Homo sapiens CTRL (Chymotrypsin-like protease CTRL-1)

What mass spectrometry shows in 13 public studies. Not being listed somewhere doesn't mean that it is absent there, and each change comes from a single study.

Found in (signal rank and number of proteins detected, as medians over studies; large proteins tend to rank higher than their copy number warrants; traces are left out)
- exocrine pancreas | rank 330 of 5800 (2 studies, 110 to 550)
- pancreas | rank 410 of 3600 (6 studies, 150 to 1000)
- exocrine pancreas parenchyma | rank 540 of 2500 (1 study)
- pancreatic islets | rank 1100 of 4700 (3 studies, 830 to 1500)
- pancreatic stroma | rank 750 of 2000 (1 study)
- pancreatic tumor | rank 3400 of 8200 (2 studies, 2500 to 4300)

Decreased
- microdissected parenchymal regions of pancreas from pancreatic ductal adenocarcinoma patients; neoplastic parenchyma vs histologically healthy acinar parenchyma: 39-fold (n=9)
- formalin-fixed paraffin-embedded pancreas tissue from people; acinar cell carcinoma vs normal: 7.7-fold (n=9)
- formalin-fixed paraffin-embedded pancreas tissue from people; pancreatoblastoma vs normal: quantified only in normal (n=9)
- formalin-fixed paraffin-embedded pancreas tissue from people; pancreatic ductal adenocarcinoma vs normal: quantified only in normal (n=9)

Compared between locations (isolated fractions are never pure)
- Homo sapiens; ductal organoids vs exocrine tissue: quantified only in Exocrine tissue (n=2)
- Homo sapiens; islets vs exocrine tissue, non-pregnant: 11-fold lower (n=6)